LOC100500257, Uncharacterized protein, Glycine max [I1MVB9]

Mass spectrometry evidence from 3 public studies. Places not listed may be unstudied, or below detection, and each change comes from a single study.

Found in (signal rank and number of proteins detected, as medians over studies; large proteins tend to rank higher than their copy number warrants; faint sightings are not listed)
- radicle: rank 2000 of 3100 (1 study)
- alternative protein food: rank 2700 of 4300 (1 study)
- leaf: rank 4900 of 7200 (1 study)